Title: Metabolite differences between liver and heart interstitial fluid in mice

Interstitial fluid was collected by gentle centrifugation of freshly excised liver and heart pieces from the same roughly 12-week-old C57BL/6J;129/SvJ hybrid mice. Polar metabolites were measured by HILIC LC-MS, and levels in liver fluid were compared with those in heart fluid. The liver holds the complete urea cycle, including arginase, and it produces and releases glucose.

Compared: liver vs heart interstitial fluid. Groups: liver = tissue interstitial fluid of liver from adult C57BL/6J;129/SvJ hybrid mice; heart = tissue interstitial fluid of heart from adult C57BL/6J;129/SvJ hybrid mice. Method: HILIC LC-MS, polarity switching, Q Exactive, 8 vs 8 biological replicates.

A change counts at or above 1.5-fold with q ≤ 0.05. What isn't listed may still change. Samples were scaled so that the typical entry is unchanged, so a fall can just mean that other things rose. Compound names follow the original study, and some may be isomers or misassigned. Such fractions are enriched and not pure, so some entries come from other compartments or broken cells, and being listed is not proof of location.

Of 198 compounds compared, 74 were higher and 65 lower in “liver” than in “heart”.

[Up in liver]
- Guanidinosuccinic acid: 120x, 8/8 agree
- Glutarylcarnitine: 63x, 8/8 agree
- Sarcosine: 44x, 8/8 agree
- CoA: 32x, 8/8 agree
- Cystathionine: 31x, 8/8 agree
- 5-Aminovaleric acid: 26x, 8/8 agree
- Thiamine: 25x, 8/8 agree
- N-Acetylglutamic acid: 24x, 8/8 agree
- N-Acetylglutamine: 23x, 8/8 agree
- N-Acetylhexosamine: 20x, 8/8 agree
- 4-Guanidinobutanoic acid: 18x, 8/8 agree
- Cysteinylglycine: 17x, 8/8 agree
- Gluconic acid: 16x, 8/8 agree
- Ophthalmic acid: 15x, 8/8 agree
- Glucuronic acid: 14x, 8/8 agree
- Glucose: 13x, 8/8 agree
- N-Acetylhistidine: 13x, 8/8 agree
- Fructose 6-phosphate: 9.1x, 8/8 agree
- Glutathione: 8.5x, 8/8 agree
- gamma-Glutamylvaline: 7.4x, 8/8 agree
- Glucose 6-phosphate: 7.4x, 8/8 agree
- 4-Hydroxyphenylpyruvic acid: 7.2x, 8/8 agree
- 4-Hydroxyproline: 7x, 8/8 agree
- N-Acetylneuraminic acid: 6.4x, 8/8 agree
- Kynurenic acid: 6x, 8/8 agree
- FAD: 6x, 8/8 agree
- UMP: 5.9x, 8/8 agree
- Aminoadipic acid: 5.7x, 8/8 agree
- Glycerophosphocholine: 5.7x, 8/8 agree
- Glycylglycine: 5.5x, 8/8 agree
- N6-Acetyllysine: 5.4x, 8/8 agree
- Phosphoenolpyruvic acid: 5.1x, 8/8 agree
- Betaine: 4.9x, 8/8 agree
- Sedoheptulose 7-phosphate: 4.8x, 8/8 agree
- Phenol sulfate: 4.7x, 8/8 agree
- N-Acetylmethionine: 4.5x, 8/8 agree
- Glycerophosphoinositol: 4.4x, 8/8 agree
- Homocitrulline: 4.2x, 8/8 agree
- Ornithine: 3.7x, 8/8 agree
- Dihydroxyacetone phosphate or Glyceraldehyde 3-phosphate: 3.7x, 7/8 agree
- Guanine: 3.7x, 8/8 agree
- S-Adenosylhomocysteine: 3.6x, 8/8 agree
- NADP+: 3.4x, 8/8 agree
- epsilon-(gamma-Glutamyl)lysine: 3.3x, 8/8 agree
- 2-Phosphoglyceric acid or 3-Phosphoglyceric acid: 3.3x, 7/8 agree
- gamma-Glutamylglutamic acid: 3.2x, 8/8 agree
- S-Succinylglutathione: 3.1x, 8/8 agree
- beta-Citrylglutamic acid: 3.1x, 7/8 agree
- N-Acetylphenylalanine: 2.9x, 8/8 agree
- Xanthosine: 2.7x, 8/8 agree
- Orotic acid: 2.6x, 6/8 agree
- N-Acetylasparagine: 2.5x, 8/8 agree
- UDP-N-acetylglucosamine: 2.5x, 8/8 agree
- UDP: 2.5x, 8/8 agree
- Glycerophosphoglycerol: 2.5x, 8/8 agree
- Hexanoylglycine: 2.4x, 8/8 agree
- Cysteinylglycine disulfide: 2.3x, 8/8 agree
- AICAR: 2.3x, 8/8 agree
- gamma-Glutamylglycine: 2.2x, 8/8 agree
- N-Acetylarginine: 2.2x, 8/8 agree
- Hexosamine phosphate: 2.1x, 8/8 agree
- gamma-Glutamylphenylalanine: 2x, 8/8 agree
- Histidine: 1.9x, 8/8 agree
- Phosphocholine: 1.9x, 6/8 agree
- beta-Alanine: 1.9x, 8/8 agree
- Adenosine: 1.9x, 8/8 agree
- Glycerophosphoethanolamine: 1.8x, 7/8 agree
- UDP-glucose: 1.8x, 8/8 agree
- Ureidopropionic acid: 1.8x, 8/8 agree
- Glycine: 1.7x, 8/8 agree
- Uridine: 1.6x, 8/8 agree
- Glutathione disulfide: 1.6x, 8/8 agree
- Leucine: 1.6x, 8/8 agree
- N-Acetylserine: 1.6x, 8/8 agree

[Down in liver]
- Cytidine: 170x, 8/8 agree
- Arginine: 84x, 8/8 agree
- CAR 4:0: 39x, 8/8 agree
- CAR 14:0: 33x, 8/8 agree
- CAR 16:0: 27x, 8/8 agree
- Citrulline: 23x, 8/8 agree
- CAR 18:1: 21x, 8/8 agree
- CAR 14:1: 21x, 8/8 agree
- Carnosine: 19x, 8/8 agree
- Succinylcarnitine or Methylmalonylcarnitine: 19x, 8/8 agree
- CAR 18:2: 19x, 8/8 agree
- Adenine: 17x, 8/8 agree
- CAR 16:1: 16x, 8/8 agree
- Succinic acid: 15x, 8/8 agree
- Argininosuccinic acid: 15x, 8/8 agree
- Pantothenic acid: 13x, 8/8 agree
- CAR 18:0: 11x, 8/8 agree
- CAR 16:2: 11x, 7/7 agree
- Aspartic acid: 9.7x, 8/8 agree
- Creatine: 8.9x, 8/8 agree
- CAR 14:2: 8x, 8/8 agree
- Aconitic acid: 8x, 8/8 agree
- N-Acetylaspartic acid: 7.6x, 8/8 agree
- CAR 5:0: 7.6x, 8/8 agree
- CAR 2:0: 7.4x, 8/8 agree
- Glycerol 3-phosphate: 7x, 8/8 agree
- Methionine sulfoxide: 6.9x, 8/8 agree
- CDP-choline: 6.9x, 8/8 agree
- Pentose phosphate: 6.1x, 8/8 agree
- CAR 3:0;DC: 5.8x, 8/8 agree
- CAR 4:0;OH: 5.8x, 8/8 agree
- IMP: 5.5x, 8/8 agree
- Serine: 5.4x, 8/8 agree
- CAR 5:0;OH: 4x, 8/8 agree
- CAR 14:1;OH: 3.7x, 8/8 agree
- Adenylosuccinic acid: 3.6x, 8/8 agree
- N-Acetylaspartylglutamic acid: 3.3x, 8/8 agree
- Hypoxanthine: 3.3x, 8/8 agree
- Anserine: 3.2x, 8/8 agree
- N-Formylkynurenine: 2.9x, 8/8 agree
- CAR 18:1;OH: 2.9x, 8/8 agree
- Inosine: 2.8x, 8/8 agree
- CAR 16:0;OH: 2.8x, 8/8 agree
- NMN: 2.7x, 7/8 agree
- Deoxycarnitine: 2.6x, 8/8 agree
- Guanidoacetic acid: 2.5x, 8/8 agree
- GDP: 2.5x, 7/8 agree
- Asparagine: 2.4x, 8/8 agree
- Glutamic acid: 2.4x, 8/8 agree
- CAR 3:0: 2.4x, 8/8 agree
- Methionine: 2.4x, 8/8 agree
- XMP: 2.3x, 8/8 agree
- Glutamine: 2.3x, 8/8 agree
- Creatinine: 2.3x, 8/8 agree
- Citric acid: 2.3x, 8/8 agree
- Carnitine: 2.2x, 8/8 agree
- AMP: 2.2x, 8/8 agree
- Lactic acid: 2.1x, 8/8 agree
- S-(2-Succinyl)cysteine: 2x, 8/8 agree
- Tryptophan: 1.9x, 8/8 agree
- Phosphoethanolamine: 1.8x, 8/8 agree
- ADP: 1.8x, 8/8 agree
- Homoarginine: 1.8x, 8/8 agree
- 3-Hydroxytrimethyllysine: 1.8x, 8/8 agree
- Malic acid: 1.8x, 8/8 agree

Liver fluid is far poorer in arginine, citrulline and argininosuccinate, consistent with the high hepatic arginase activity that consumes arginine. Glucose, hexose phosphates, glutathione and sarcosine are higher in liver fluid; sarcosine is made by the liver enzyme glycine N-methyltransferase. Heart fluid is richer in acylcarnitines of many chain lengths and in creatine.